## trxA, Thioredoxin, Staphylococcus aureus

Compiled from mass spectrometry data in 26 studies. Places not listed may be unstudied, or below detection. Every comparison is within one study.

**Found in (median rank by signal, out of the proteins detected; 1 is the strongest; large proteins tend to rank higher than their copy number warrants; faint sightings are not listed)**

* cultured cells  no. 150 of 1300 (21 studies, middle half 85 to 240)

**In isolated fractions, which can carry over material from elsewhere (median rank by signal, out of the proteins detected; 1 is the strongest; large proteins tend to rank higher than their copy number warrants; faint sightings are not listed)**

* cultured cells, cell surface  no. 110 of 560 (1 study)
* cultured cells, culture medium  no. 120 of 550 (4 studies, 83 to 310)

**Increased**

* stationary phase vs exponential phase — Staphylococcus aureus NCTC8325 cultures in Mueller-Hinton broth — 2.1-fold (n=4)
* stp deletion vs wild type — Staphylococcus aureus cultures exposed to acidic DMEM — 2.3-fold (n=4)
* 500 µM 2,2-dipyridyl (6 h) vs untreated — Staphylococcus aureus USA300 LAC wild-type cells grown in TSB — 1.5-fold (n=3)
* 16 h vs 3 h of growth — cells of Staphylococcus aureus USA300 LAC grown in TSB — 1.6-fold (n=4)
* 6 h vs 3 h of growth — secreted proteins from Staphylococcus aureus USA300 LAC cultures grown in TSB — 1.5-fold (n=4)
* 16 h vs 3 h of growth — secreted proteins from Staphylococcus aureus USA300 LAC cultures grown in TSB — 1.8-fold (n=4)

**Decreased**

* A549 cell infection environment vs TSB medium — ciprofloxacin-resistant Staphylococcus aureus (strain NCTC 8325 background) — 1.9-fold (n=3)
* monensin-resistant mutant 2 vs susceptible parent strain — Staphylococcus aureus USA300 JE2 strains grown in Mueller-Hinton broth — 1.7-fold (n=2)
* monensin-resistant mutant 3 vs susceptible parent strain — Staphylococcus aureus USA300 JE2 strains grown in Mueller-Hinton broth — 1.6-fold (n=2)
* monensin-resistant mutant 4 vs susceptible parent strain — Staphylococcus aureus USA300 JE2 strains grown in Mueller-Hinton broth — 1.4-fold (n=2)
* cefazolin (16 µg/mL) vs untreated — Staphylococcus aureus USA300 JE2 cultures in BHI broth — 2.2-fold (n=3)
* growth on bovine serum vs growth on BHI — Staphylococcus aureus JE2 (MRSA) cultures grown on agar — 2.6-fold (n=5)
* growth in milk vs growth on BHI — Staphylococcus aureus JE2 (MRSA) cultures grown on agar — 4.1-fold (n=5)

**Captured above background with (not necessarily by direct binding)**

* probe A-PM-P2 50 µM vs DMSO — probe-labelled Staphylococcus aureus USA300 cells, avidin pull-down — 11-fold (n=4)
* probe Cl-PM-P1 1 µM vs DMSO — probe-labelled Staphylococcus aureus USA300 cells, avidin pull-down — 2.2-fold (n=4)
* probe Cl-PM-P1 10 µM vs DMSO — probe-labelled Staphylococcus aureus USA300 cells, avidin pull-down — 20-fold (n=4)

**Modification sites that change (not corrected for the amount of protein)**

* S62 phosphorylation (Q2FZD2): acidic pH 5.5 vs pH 7.4, wild type — Staphylococcus aureus NCTC 8325 cells — 1.9-fold lower (n=4)
* S71 phosphorylation (Q2FZD2): acidic pH 5.5 vs pH 7.4, wild type — Staphylococcus aureus NCTC 8325 cells — 1.5-fold higher (n=4)